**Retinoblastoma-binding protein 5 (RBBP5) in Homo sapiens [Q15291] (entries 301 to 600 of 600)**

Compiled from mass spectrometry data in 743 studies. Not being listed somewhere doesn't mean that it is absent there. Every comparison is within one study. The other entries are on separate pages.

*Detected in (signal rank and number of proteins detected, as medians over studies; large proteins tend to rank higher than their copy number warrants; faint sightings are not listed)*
OVSAHO cells; rank 2600 of 5000 (1 study)
MM6 cells; rank 2900 of 5900 (1 study)
UT-7 cells; rank 2900 of 5900 (1 study)
A549-ACE2 cells (Homo sapiens with Severe acute respiratory syndrome coronavirus 2); rank 2800 of 5700 (3 studies, 2300 to 3100)
Burkitt lymphoma tumor; rank 2600 of 4900 (1 study)
SKOV3-IP1 cells; rank 3000 of 6300 (1 study)
DLD-1 cells; rank 3000 of 6600 (5 studies, 1400 to 3600)
PEO1 cells; rank 3000 of 6300 (1 study)
patient-derived glioblastoma cells; rank 2400 of 4100 (1 study)
mesenchymal stem cells; rank 3200 of 7200 (2 studies, 2700 to 3700)
CD8+ CAR-T cells; rank 3000 of 6400 (1 study)
A549 cells; rank 3000 of 6500 (24 studies, middle half 2500 to 3600)
frontal lobe; rank 2100 of 3000 (1 study)
SUP-T1 cells; rank 2100 of 3100 (1 study)
NCI-H1975 cells; rank 3400 of 7900 (1 study)
SNU-387 cells; rank 3000 of 6300 (2 studies, 2400 to 3600)
HPAF-II cells; rank 2700 of 4900 (1 study)
THP-1 cells (Homo sapiens with Semliki Forest virus); rank 2700 of 4900 (1 study)
CD34+ bone marrow cells; rank 2400 of 4100 (1 study)
pericytes (Homo sapiens with Human immunodeficiency virus 1 with Severe acute respiratory syndrome coronavirus 2); rank 3100 of 6500 (1 study)
EOL-1 cells; rank 2900 of 5900 (1 study)
foreskin fibroblasts; rank 3300 of 7200 (1 study)
KMS-34 cells; rank 2600 of 4700 (1 study)
OCI-AML2 cells; rank 3000 of 6100 (1 study)
KARPAS-45 cells; rank 2200 of 3400 (1 study)
ME-1 cells; rank 2900 of 5800 (1 study)
AMO-1 cells; rank 2800 of 5300 (1 study)
NB4 cells; rank 3000 of 6000 (1 study)
choroid plexus organoids; rank 3100 of 6300 (1 study)
SET-2 cells; rank 3000 of 5900 (1 study)
colorectal tumor; rank 3500 of 8000 (2 studies, 2600 to 4400)
ovarian tumor; rank 3300 of 7300 (3 studies, 3000 to 4000)
cortical organoids; rank 2700 of 4900 (4 studies, 1700 to 3800)
OCI-AML5 cells; rank 3000 of 5900 (1 study)
pericytes (Homo sapiens with Severe acute respiratory syndrome coronavirus 2); rank 3100 of 6500 (1 study)
low-grade serous ovarian carcinoma cell lines; rank 2900 of 5500 (1 study)
MKL-1 cells (Homo sapiens with Merkel cell polyomavirus); rank 2400 of 3900 (1 study)
T cells; rank 2400 of 3900 (6 studies, 1700 to 3200)
iPSC-derived cardiac cells; rank 3200 of 6800 (1 study)
HFFF2 cells; rank 3200 of 6700 (1 study)
blood neutrophils; rank 2700 of 4800 (2 studies, 2600 to 2800)
iPSC-derived cardioids; rank 2700 of 4600 (1 study)
PNT1A cells; rank 2900 of 5300 (1 study)
low-grade serous ovarian cancer cells; rank 2300 of 3400 (1 study)
kidney tubular epithelial cells; rank 3800 of 9200 (1 study)
SIG-M5 cells; rank 3000 of 5800 (1 study)
Mono-Mac-6 cells; rank 3000 of 6000 (1 study)
SK-N-BE(2)-C cells; rank 2700 of 4700 (1 study)
A549 cells (Homo sapiens with Influenza A virus); rank 3300 of 7100 (4 studies, 1500 to 3800)
lung tumor; rank 3300 of 6800 (2 studies, 3200 to 3300)
GAMG cells; rank 3300 of 7000 (2 studies, 3100 to 3500)
SK-N-SH cells (Homo sapiens with Severe acute respiratory syndrome coronavirus 2); rank 2700 of 4600 (1 study)
LNCaP cells; rank 3200 of 6400 (4 studies, 1200 to 3700)
THP-1 macrophages (Homo sapiens with Vaccinia virus); rank 3400 of 7200 (1 study)
SCC-25 cells; rank 2300 of 3300 (1 study)
U-87 MG cells; rank 3500 of 7900 (2 studies, 2900 to 4200)
HUVEC; rank 3400 of 7500 (4 studies, 3100 to 3800)
ML-2 cells; rank 3000 of 5800 (1 study)
A549-ACE2 cells (Homo sapiens with Severe acute respiratory syndrome-related coronavirus); rank 3000 of 5700 (1 study)
MOLM-13 cells; rank 3100 of 5800 (3 studies, 2000 to 3300)
differentiated neural progenitor cells; rank 3100 of 5900 (1 study)
SW480 and SW620 cells; rank 2400 of 3700 (1 study)
PEER cells; rank 2300 of 3400 (1 study)
CCRF-CEM cells; rank 2400 of 3600 (1 study)
diffuse intrinsic pontine glioma cells; rank 2500 of 3800 (1 study)
451Lu cells; rank 2500 of 4000 (1 study)
articular chondrocytes; rank 3400 of 7200 (1 study)
skin; rank 3000 of 5300 (2 studies, 2600 to 3300)
HK-2 cells (Homo sapiens with Severe acute respiratory syndrome coronavirus 2); rank 2700 of 4300 (1 study)
iPSC-derived astrocytes (Homo sapiens with JC polyomavirus); rank 3500 of 7600 (1 study)
HPNE cells; rank 2900 of 4900 (1 study)
KM12SM cells; rank 3300 of 6700 (1 study)
RS4;11 cells; rank 3100 of 5800 (1 study)
KM12C cells; rank 3400 of 6800 (1 study)
bone marrow plasma cells; rank 3200 of 5900 (1 study)
iPSC-derived cardiomyocytes; rank 3300 of 6500 (3 studies, 1400 to 3700)
RPE1 cells; rank 2900 of 5100 (2 studies, 2300 to 3500)
SW1990 cells; rank 3400 of 7000 (1 study)
BeWo b30 cells; rank 2600 of 4000 (1 study)
left atrium; rank 3000 of 5300 (1 study)
luminal progenitor cells; rank 3200 of 5800 (1 study)
NCI-H2030 cells; rank 3300 of 6200 (1 study)
medulloblastoma tumor; rank 3800 of 8300 (1 study)
pancreas; rank 3300 of 6300 (2 studies)
A-498 cells; rank 3600 of 7400 (1 study)
VL-17A cells; rank 3300 of 6100 (1 study)
SCC13 cells; rank 2800 of 4400 (1 study)
DKFZ-BT66 cells; rank 3200 of 5700 (1 study)
THP-1 macrophages; rank 3100 of 5500 (5 studies, 2600 to 3600)
SNU-423 cells; rank 3400 of 6600 (1 study)
HEL92.1.7 cells; rank 3200 of 5800 (1 study)
skull bone marrow; rank 2800 of 4300 (1 study)
pancreatic cancer cells; rank 3400 of 6300 (3 studies, 1800 to 4100)
SCaBER cells; rank 3100 of 5400 (1 study)
aortic smooth muscle cells; rank 3100 of 5300 (1 study)
HFFF-TERT fibroblasts (Homo sapiens with human cytomegalovirus); rank 3200 of 5800 (1 study)
22Rv1 cells; rank 3200 of 5600 (6 studies, 2200 to 3500)
monocytes; rank 2700 of 3900 (1 study)
PL-21 cells; rank 3300 of 5700 (1 study)
MUTZ-3 cells; rank 2800 of 4200 (1 study)
astrocytes (Homo sapiens with Human immunodeficiency virus 1 with Severe acute respiratory syndrome coronavirus 2); rank 3200 of 5600 (1 study)
EGI-1 cells; rank 3300 of 5800 (1 study)
PLB-985 cells; rank 3300 of 5900 (1 study)
testis; rank 3300 of 5700 (1 study)
colon organoids; rank 3800 of 7500 (1 study)
H4 cells; rank 3100 of 5100 (1 study)
HUVEC-CS cells; rank 3400 of 5900 (1 study)
colon mucosa; rank 3100 of 4900 (1 study)
MEG-01 cells; rank 3800 of 7300 (2 studies, 2600 to 4900)
dermal microvascular endothelial cells; rank 3600 of 6700 (2 studies, 3300 to 3800)
A549 cells (Homo sapiens with Influenza B virus); rank 3200 of 5300 (1 study)
Huh7 xenograft tumor (Homo sapiens with Mus musculus); rank 2900 of 4400 (1 study)
AsPC-1 cells; rank 3600 of 6700 (1 study)
SD-1 cells; rank 3300 of 5700 (1 study)
umbilical vein endothelial cells; rank 3300 of 5500 (2 studies, 3200 to 3400)
aortic endothelial cells; rank 4100 of 8600 (1 study)
cancer-associated fibroblasts; rank 3700 of 6700 (2 studies, 3400 to 3900)
head and neck squamous cell carcinoma tumor; rank 4300 of 9200 (1 study)
iPS cells; rank 2900 of 4300 (3 studies, 2200 to 3800)
Caco-2 cells (Homo sapiens with Severe acute respiratory syndrome coronavirus 2); rank 3200 of 5100 (4 studies, 2600 to 3600)
LX-2 cells; rank 3800 of 7300 (2 studies, 3400 to 4300)
brain endothelial cells; rank 4100 of 8500 (1 study)
breast tumor; rank 3400 of 5700 (2 studies, 2600 to 4200)
lung adenocarcinoma cells; rank 3800 of 7100 (2 studies, 3300 to 4300)
breast; rank 3700 of 6600 (2 studies, 2300 to 5100)
hESC-derived organoids; rank 3800 of 7200 (1 study)
stem cell-derived islets; rank 3100 of 4700 (1 study)
HK-2 cells; rank 3100 of 4600 (2 studies, 3100 to 3200)
endothelial colony forming cells; rank 4200 of 8300 (1 study)
right atrium; rank 3400 of 5300 (1 study)
astrocytes; rank 3500 of 5600 (1 study)
BT40 cells; rank 3200 of 4600 (1 study)
astrocytes (Homo sapiens with Severe acute respiratory syndrome coronavirus 2); rank 3500 of 5600 (1 study)
left ventricle; rank 3300 of 5000 (1 study)
valve interstitial cells; rank 4100 of 7600 (1 study)
DKFZ-BT40 cells; rank 3500 of 5600 (1 study)
granulosa cells; rank 3500 of 5700 (1 study)
lung endothelial cells; rank 4300 of 8500 (1 study)
HFF-1 cells (Homo sapiens with Human betaherpesvirus 5); rank 3300 of 5100 (1 study)
placenta barrier model; rank 4000 of 7000 (1 study)
LGG275 astrocytoma cells; rank 3400 of 5300 (1 study)
cardiac endothelial cells; rank 4300 of 8400 (1 study)
organotypic epidermis; rank 3900 of 6700 (1 study)
SK-OV-3 cells; rank 3300 of 4900 (1 study)
pleura; rank 3600 of 5500 (1 study)
dermal fibroblasts; rank 3900 of 6400 (3 studies, 3700 to 4200)
LM3 cells; rank 3500 of 5300 (1 study)
HEK293T cells (Homo sapiens with Severe acute respiratory syndrome coronavirus 2); rank 3500 of 5200 (1 study)
liver metastasis; rank 4100 of 7000 (1 study)
liver endothelial cells; rank 4500 of 8400 (1 study)
kidney cortex; rank 3800 of 6200 (1 study)
kidney endothelial cells; rank 4500 of 8500 (1 study)
cultured breast cell line; rank 4100 of 6900 (1 study)
brain organoids (Homo sapiens with Oropouche virus); rank 3600 of 5200 (1 study)
iPSC-derived midbrain progenitor cells; rank 4100 of 6700 (1 study)
HFF-1 cells; rank 4300 of 7200 (2 studies, 3600 to 5000)
iPSC-derived astrocytes; rank 4200 of 6900 (3 studies, 1200 to 4600)
cardiac organoids; rank 4100 of 6600 (1 study)
liver sinusoidal endothelial cells; rank 4200 of 6800 (1 study)
blood outgrowth endothelial cells; rank 4700 of 8300 (1 study)
microglia; rank 4400 of 7200 (1 study)
iPSC-derived myoblasts; rank 3900 of 5700 (1 study)
myocardium; rank 4000 of 6000 (1 study)
transplanted colon organoids; rank 4300 of 6700 (1 study)
esophagus; rank 4100 of 6000 (1 study)
MRC-5 cells (Homo sapiens with Simian adenovirus Y25 with Severe acute respiratory syndrome coronavirus 2); rank 4100 of 5900 (1 study)
metastatic pancreatic ductal adenocarcinoma tumor; rank 4500 of 7000 (1 study)
adrenal gland; rank 4500 of 6900 (2 studies, 3800 to 5100)
prefrontal cortex; rank 5000 of 8500 (1 study)
iPSC-derived macrophages; rank 5100 of 9100 (1 study)
kidney; rank 4500 of 6400 (1 study)
synovial membrane; rank 4800 of 7000 (1 study)

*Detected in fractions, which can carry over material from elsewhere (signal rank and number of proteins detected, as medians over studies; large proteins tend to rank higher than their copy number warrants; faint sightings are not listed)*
Jurkat cells, extracellular vesicles; rank 360 of 3600 (1 study)
HEK293F cells, nucleus; rank 670 of 5100 (1 study)
Huh7 cells, nucleus; rank 670 of 4200 (1 study)
foreskin fibroblasts, nucleus; rank 770 of 4500 (1 study)
HEK293 cells, chromatin; rank 810 of 4500 (1 study)
KBM-7 cells, chromatin; rank 720 of 3200 (1 study)
HAP1 cells, nucleus; rank 700 of 2400 (1 study)
HEK293 cells, nucleoplasm; rank 900 of 4000 (1 study)
K562 cells, NP-40-soluble fraction; rank 1200 of 5400 (1 study)
fibroblasts, nucleus (Homo sapiens with Murine respirovirus); rank 1400 of 6600 (1 study)
fibroblasts, nucleus; rank 1500 of 6600 (1 study)
RPE1 cells, chromatin; rank 1300 of 4600 (1 study)
HBEC34-KT cells, culture medium; rank 1400 of 5000 (1 study)
IMR-90 cells, insoluble fraction; rank 1800 of 7300 (1 study)
glioblastoma cells, mitochondria-associated membranes; rank 1900 of 7500 (1 study)

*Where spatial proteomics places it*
nucleus; U2OS cells, NCI-H1568 cells, NCI-H1975 cells, NCI-H2009 cells, NCI-H727 cells, Flp-In 293 cells, HEK293 cells
nucleosol; HCC827 cells, MCF7 cells, NCI-H322 cells

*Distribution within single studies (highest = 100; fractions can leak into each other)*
induced pluripotent stem cells 100, iPSC-derived endothelial cells 28, HUVEC 21
HCT116 cells 100, HEK293T cells 95, U2OS cells 76, RPE1 cells 54
MIA PaCa-2 cells 100, Panc 10.05 cells 85, HPAC cells 82, PANC-1 cells 69, down to AsPC-1 cells 41
NIH:OVCAR-3 cells 100, ES-2 cells 89, A2780 cells 88, JHOC-5 cells 86, down to SK-OV-3 cells 46
fractions of neural stem cells: nucleus 100, whole 41, cytosol 37
fractions of HEK293T cells: whole 100, microsomes 87, REEP5-positive ER membrane vesicles 37

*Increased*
NS1 G184R vs NS1 G184 virus (dsRNA-binding mutant, F103/M106 background) [human A549 cells]: 1.7-fold (n=6)
neoplastic parenchyma vs histologically healthy acinar parenchyma [microdissected parenchymal regions of pancreas from pancreatic ductal adenocarcinoma patients]: 2.7-fold (n=9)
heat shock vs control [crude chromatin fraction of human HEK293 cells]: 1.6-fold (n=3)
chronic heat stress 39 °C for 1 day vs 37 °C, wild type [human HEK293T cells]: 1.6-fold (n=3)
day 6 vs day 0 of neuronal differentiation [H9 human embryonic stem cells differentiating into induced neurons by NGN2 induction]: 1.3-fold (n=2)
iPSC 201B7 vs parental dermal fibroblasts [human induced pluripotent stem cells 201B7 vs human dermal fibroblasts HDF1388 in culture]: 1.7-fold (n=3)
day 3 of neuronal differentiation vs undifferentiated iPSCs [human KOLF2.1J iPSCs differentiated into neurons in culture]: 2.4-fold (n=5)
day 7 of neuronal differentiation vs undifferentiated iPSCs [human KOLF2.1J iPSCs differentiated into neurons in culture]: 2-fold (n=5)
hepatocellular carcinoma tumor vs adjacent non-tumor tissue [liver tissue from patients with hepatocellular carcinoma]: 2.7-fold (n=124)
MALAT1 knockdown vs negative control [human LM3 hepatocellular carcinoma cells]: 1.9-fold (n=3)
large cell neuroendocrine carcinoma vs adenocarcinoma [early-stage non-small cell lung cancer tumours]: 1.3-fold (n=10)
fragile X syndrome vs control [neurons differentiated from human pluripotent stem cells]: 1.5-fold (n=4)
500 nM decitabine vs untreated [human SKOV3-IP1 ovarian cancer cells]: 1.5-fold (n=3)
periprosthetic joint infection vs non-infectious arthroplasty failure [sonicate fluid from arthroplasty components removed at revision surgery from people]: 2.6-fold (n=24)
MZ1-resistant vs parental [human SUM159 breast cancer cells]: 3-fold (n=4)
Semliki Forest virus infection vs mock [human THP-1 cells]: 1.6-fold (n=4)

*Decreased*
EBV infection (4 days) vs uninfected [primary B cells isolated from human peripheral blood and cultured]: 1.6-fold (n=3)
EBV infection (7 days) vs uninfected [primary B cells isolated from human peripheral blood and cultured]: 1.7-fold (n=3)
EBV infection (14 days) vs uninfected [primary B cells isolated from human peripheral blood and cultured]: 1.7-fold (n=3)
EBV infection (28 days) vs uninfected [primary B cells isolated from human peripheral blood and cultured]: 1.8-fold (n=3)
cortical organoids (IDMA medium) vs undifferentiated iPSCs [10-week cortical organoids differentiated from human induced pluripotent stem cells vs human induced pluripotent stem cells (UCLiOO017-A-1 line)]: 2.9-fold (n=3)
cortical organoids (BrainPhys medium) vs undifferentiated iPSCs [10-week cortical organoids differentiated from human induced pluripotent stem cells vs human induced pluripotent stem cells (UCLiOO017-A-1 line)]: 5.8-fold (n=3)
Inflachromene (5 days) vs untreated [proliferative early-passage human IMR90 lung fibroblasts]: 1.5-fold (n=3)
induced hepatocytes vs iPSCs, both control [induced hepatocytes differentiated from human iPSCs in culture vs human induced pluripotent stem cells]: 1.7-fold (n=5)
Ngn2-induced neurons (18 days) vs hiPSCs [human hiPSC-derived Ngn2-induced neurons vs human hiPSCs]: 2.2-fold (n=2)
day 40 neurons vs undifferentiated iPSCs [human iPSC-derived NGN2-induced glial-free excitatory neurons (igNeurons) differentiated from iPSCs]: 2.7-fold (n=3)
day 14 of neuronal induction vs undifferentiated iPSCs [human iPSC-derived cells carrying doxycycline-inducible NGN2, cultured feeder-free]: 1.8-fold (n=3)
lesional psoriasis skin vs healthy control skin [laser-microdissected inner epidermis (excluding stratum corneum) of human skin biopsies]: 1.6-fold (n=8)
day 60 vs day 5 of maturation, wild type [human iPSC-derived cardiomyocytes]: 2.5-fold (n=3)
day 60 vs day 5 of maturation, cTnC D65A mutant [human iPSC-derived cardiomyocytes]: 3.2-fold (n=3)
iPSC-derived endothelial cells (day 21) vs undifferentiated iPSCs [human iPSC-derived endothelial cells vs human induced pluripotent stem cells]: 3-fold (n=3)
day 17 of differentiation vs day 0 iPSCs [human Ff-I01 iPSCs differentiated into hepatocyte-like cells in 2D culture]: 1.5-fold (n=2)
day 21 of differentiation vs day 0 iPSCs [human Ff-I01 iPSCs differentiated into hepatocyte-like cells in 2D culture]: 1.7-fold (n=3)
apical-out suspension culture vs Matrigel culture, both in differentiation medium for 6 days [human jejunal enteroids derived from adult stem cells]: 2.7-fold (n=4)
palbociclib (7 days) vs DMSO, in serum-containing medium [human MDA-MB-231 breast cancer cells]: 1.9-fold (n=2)
palbociclib (7 days) vs DMSO, serum-free medium for the last 24 h [human MDA-MB-231 breast cancer cells]: 1.8-fold (n=3)
MDA-MB-231 triple-negative breast cancer cells vs non-tumorigenic MCF-10A cells [human MDA-MB-231 breast cancer cells vs human MCF-10A breast epithelial cells]: 1.8-fold (n=9)
radioresistant vs parental (radiosensitive) [human MDA-MB-231 triple-negative breast cancer cells]: 1.5-fold (n=3)
IGF1 supplementation vs none, day 3 of differentiation [primary human myotubes differentiated in culture from skeletal muscle myoblasts in serum-free medium]: 1.8-fold (n=4)
IGF1 supplementation vs none, day 5 of differentiation [primary human myotubes differentiated in culture from skeletal muscle myoblasts in serum-free medium]: 1.8-fold (n=4)
IGF1 supplementation vs none, day 7 of differentiation [primary human myotubes differentiated in culture from skeletal muscle myoblasts in serum-free medium]: 1.8-fold (n=4)
IGF1 supplementation vs none, day 8 of differentiation [primary human myotubes differentiated in culture from skeletal muscle myoblasts in serum-free medium]: 2-fold (n=4); this study has 2 more such comparisons
day 8 vs day 0 of neuronal induction, 2D culture [human ReNcell neural stem cells differentiated into neurons]: 1.5-fold (n=2)
day 18 vs day 0 of neuronal induction, 2D culture [human ReNcell neural stem cells differentiated into neurons]: 1.8-fold (n=2)
day 18 vs day 0 of neuronal induction, 3D culture [human ReNcell neural stem cells differentiated into neurons]: 1.4-fold (n=2)
palbociclib alone (enlarged) vs palbociclib plus Torin1 for 6 days [human RPE1 cells arrested in G1 with palbociclib]: 1.4-fold (n=3)
differentiation for 10 days vs undifferentiated, wild type [human SH-SY5Y neuroblastoma cells]: 1.5-fold (n=3)
PMA-differentiated M0 macrophages vs undifferentiated THP-1 monocytes [PMA-differentiated human THP-1 macrophages vs human THP-1 cells]: 1.5-fold (n=3)
aging vs control [human WI-38 fibroblast cells]: 2-fold

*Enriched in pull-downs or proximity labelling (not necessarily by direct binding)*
anti-SND1 pull-down vs IgG, uninfected cells [co-immunoprecipitations from human A549-ACE2 cells]: 2.7-fold (n=2)
anti-SND1 pull-down vs IgG, SARS-CoV-2 infected cells [co-immunoprecipitations from human A549-ACE2 cells]: 3-fold (n=2)
PLK1-3HA pull-down vs control pull-down [anti-HA pull-downs from human cultured cells arrested in mitosis with nocodazole and treated with BI-2536]: 6.2-fold (n=6)
EZH1 pull-down vs IgG control, quiescent cells [anti-EZH1 pull-downs from human fibroblasts vs anti-IgG pull-downs from human fibroblasts]: quantified only in Quiescent EZH1 (n=3)
BirA*-GR pull-down vs BirA* alone, both with dexamethasone [BioID streptavidin pull-downs of BirA*-GR from human Flp-In T-REx 293 cells vs streptavidin pull-downs of BirA* control from human Flp-In T-REx 293 cells]: 26-fold (n=2)
anti-IGF2BP3 pull-down vs control IgG, DMSO vehicle [anti-IGF2BP3 or control IgG immunoprecipitates from human HCT116 cells]: quantified only in IGF2BP3 DMSO (n=3)
anti-IGF2BP3 pull-down vs control IgG, tunicamycin [anti-IGF2BP3 or control IgG immunoprecipitates from human HCT116 cells]: quantified only in IGF2BP3 tunicamycin (n=3)
anti-IGF2BP3 pull-down with RNase wash vs control IgG, DMSO vehicle [anti-IGF2BP3 or control IgG immunoprecipitates from human HCT116 cells]: quantified only in IGF2BP3 DMSO RNase (n=3)
EYA4-APEX vs cytosolic APEX [APEX proximity-labelling streptavidin pull-downs from human HEK293 cells expressing mu-opioid receptor]: 4.6-fold (n=3)
EPOP L40A pull-down vs GFP alone [anti-FLAG pull-downs from human HEK293 cells stably expressing FLAG-HA-EPOP vs anti-FLAG pull-downs from human HEK293 cells stably expressing FLAG-HA-GFP]: quantified only in EPOP L40A (n=4)
EPOP C-terminal mutant pull-down vs GFP alone [anti-FLAG pull-downs from human HEK293 cells stably expressing FLAG-HA-EPOP vs anti-FLAG pull-downs from human HEK293 cells stably expressing FLAG-HA-GFP]: quantified only in EPOP Cterm mutant (n=4)
anti-CCT3 IP vs mock IgG IP, nuclear fraction [pull-downs from the nuclear fraction of DSP-crosslinked human HEK293-F cells]: quantified only in nucleus CCT3 (n=4)
ASH2L IP vs IgG control IP [endogenous immunoprecipitations from human HEK293T cells]: quantified only in ASH2L IP (n=3)
RBBP5 IP vs IgG control IP [endogenous immunoprecipitations from human HEK293T cells]: quantified only in RBBP5 IP (n=3)
SETD1A IP vs IgG control IP [endogenous immunoprecipitations from human HEK293T cells]: quantified only in SETD1A IP (n=3)
C-terminal BirA-PAX3-FOXO1 proximity labelling vs BirA alone [streptavidin pull-downs of biotinylated proteins from human HEK293T cells]: 3.1-fold (n=4)
GFP-TRIB3 pull-down vs GFP alone [anti-GFP pull-downs from human HEK293T cells transiently expressing GFP-fusion proteins]: 28-fold (n=3)
GFP-TRIB3 C-terminal deletion pull-down vs GFP alone [anti-GFP pull-downs from human HEK293T cells transiently expressing GFP-fusion proteins]: 29-fold (n=3)
APEX2-lamin A fusion vs free APEX2 [streptavidin pull-downs of biotinylated proteins from live human HEK293T cells expressing APEX2 constructs]: 2.6-fold (n=4)
anti-menin IP vs beads without antibody [anti-menin immunoprecipitation from human Hs 578T cells]: 11-fold (n=3)
anti-TBX5 pull-down vs control [anti-TBX5 pull-downs from nuclear extracts of human iPSC-derived cardiac progenitors]: quantified only in TBX5 (n=3)
anti-DCAF1 pull-down vs IgG pull-down, VPR08 (300)-treated cells [immunoprecipitates from human JJN3 myeloma cells]: 2.1-fold (n=3)
anti-PCGF6 pull-down vs rabbit IgG, DMSO-treated cells [RIME pull-downs from human OCI-Ly7 lymphoma cells]: quantified only in PCGF6 DMSO (n=4)
V5-CT45 pull-down vs V5 alone [anti-V5 pull-downs from human OVCAR5 ovarian cancer cells]: quantified only in OVCAR5 V5-CT45 (n=3)
JUN IP in DMSO-treated cells vs JUN IP in JUN-knockout cells [anti-JUN immunoprecipitates from nuclear extracts of human SAOS-2 cells]: quantified only in DMSO IP (n=4)
NS5 BioID vs negative control [BioID proximity-labelled proteins from human T-REx HEK293 cells]: 6.3-fold (n=4)
TurboID-Δ133p53α pull-down vs TurboID alone [streptavidin pull-downs from human U2OS Flp-In T-REx cells expressing TurboID fusions, induced with tetracycline for 24 h]: 2.4-fold (n=3)
TurboID-Δ133p53β pull-down vs TurboID alone [streptavidin pull-downs from human U2OS Flp-In T-REx cells expressing TurboID fusions, induced with tetracycline for 24 h]: 3.1-fold (n=3)
SUMO2/3 pull-down vs IgG control pull-down, vehicle-treated [RIME chromatin pull-downs from human VCaP cells]: quantified only in SUMO DMSO vehicle (n=3)

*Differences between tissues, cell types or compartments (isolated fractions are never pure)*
blood outgrowth endothelial cells vs umbilical vein endothelial cells, both untreated [Homo sapiens]: 1.7-fold lower (n=3)
cancer-associated fibroblasts vs cancer cell lines [Homo sapiens]: 1.7-fold lower (n=3)
nucleus vs cytosol, resting cells [Homo sapiens CD4+ T cells]: 3.2-fold higher (n=3)
isolated cerebral vessels vs bulk cortical tissue [cortical brain tissue of healthy adult humans]: 4.1-fold higher (n=4)
nucleus vs cytoplasm in mock-infected cells [Homo sapiens cultured cells]: 12-fold higher (n=4)
fibroblasts vs iPSCs [Homo sapiens]: 1.4-fold lower (n=3)
nuclear vs cytoplasmic fraction, mock-infected [Homo sapiens foreskin fibroblasts]: 26-fold higher (n=3)
nuclear fraction vs cytoplasmic fraction [Homo sapiens HEK293F cells]: 9.3-fold higher (n=4)
HUVECs vs iPSCs [Homo sapiens]: 3.9-fold lower (n=3)
CD44-negative GLAST-negative oligodendrocyte-like cells vs CD44-positive GLAST-positive astrocyte-like cells [sorted cells of the IDH1-mutant astrocytoma-derived line LGG275 after growth factor withdrawal]: 2.1-fold higher (n=3)
nucleus vs whole cell input [human neural stem cells]: 2.3-fold higher (n=4)
nucleus vs cytosol [human neural stem cells]: 2.5-fold higher (n=4)
hSYN1::dTomato+ neurons vs SOX2::EGFP+ progenitors at day 40 [Homo sapiens]: 1.4-fold lower (n=3)
SCC-25 cells vs HSC-6 cells [Homo sapiens]: 1.9-fold lower (n=3)
skull vs pelvis [Homo sapiens]: 1.9-fold lower (n=15)

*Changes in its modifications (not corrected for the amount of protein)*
K281 acetylation (Q15291): HDAC3 knockout with catalytically inactive HDAC3 vs wild type [human HAP1 cells]: 1.8-fold higher (n=3)
S350 phosphorylation (Q15291): hypoxia and glucose deprivation vs normoxia and glucose-replete [human T24 bladder cancer cells]: 2.1-fold higher (n=3)
S440 phosphorylation (Q15291): copanlisib plus subasumstat (24 h) vs vehicle control (24 h) [human pancreatic ductal adenocarcinoma cells]: 1.6-fold lower (n=3)
S441 phosphorylation (Q15291): cisplatin for 24 h vs untreated, V5-CT45 cells [human OVCAR5 ovarian cancer cells]: 3.4-fold lower (n=4)
S497 phosphorylation (Q15291): 30 min anti-IgM stimulation vs unstimulated, both with DMSO solvent [human BL-2 Burkitt lymphoma cells]: 1.6-fold lower (n=2)
S497 phosphorylation (Q15291): orthochromatic stage vs polychromatophilic stage [FACS-sorted erythroid cells from in vitro differentiation of human CD34+ hematopoietic stem and progenitor cells]: 5-fold lower (n=4)
S497 phosphorylation (Q15291): MRTX1257 (24 h) vs DMSO [human NCI-H358 lung cancer cells]: 2.4-fold lower (n=4)
S497 phosphorylation (Q15291): vvDD-IL2 vaccinia virus infection vs mock [human PANC-1 pancreatic carcinoma cells]: 1.4-fold lower (n=4)
S497 phosphorylation (Q15291): 10 µM ALGERNON (72 h) vs untreated [human U251 glioblastoma cells]: 1.8-fold higher (n=4)
S525 phosphorylation (Q15291): copanlisib (24 h) vs vehicle control (24 h) [human pancreatic ductal adenocarcinoma cells]: 2.1-fold lower (n=3)
S525 phosphorylation (Q15291): copanlisib plus subasumstat (24 h) vs vehicle control (24 h) [human pancreatic ductal adenocarcinoma cells]: 2.3-fold lower (n=3)
T252 phosphorylation (Q15291): 10% serum (10 min) vs untreated [human BT-474 cells]: 18-fold higher (n=4)